== FI19927p1 (CG8907-RB), Drosophila melanogaster ==

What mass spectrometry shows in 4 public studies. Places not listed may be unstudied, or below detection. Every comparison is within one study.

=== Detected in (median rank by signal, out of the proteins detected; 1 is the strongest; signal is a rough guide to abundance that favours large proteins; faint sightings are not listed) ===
  midgut | #940 of 1900 (2 studies, 820 to 1100)
  larva | #2000 of 5100 (2 studies, 1800 to 2200)
  prepupa | #2700 of 6900 (1 study)

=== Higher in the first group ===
  heterozygous tim14 mutation vs mtDNA mutator alone [whole third instar Drosophila melanogaster larvae]: 2x (n=4)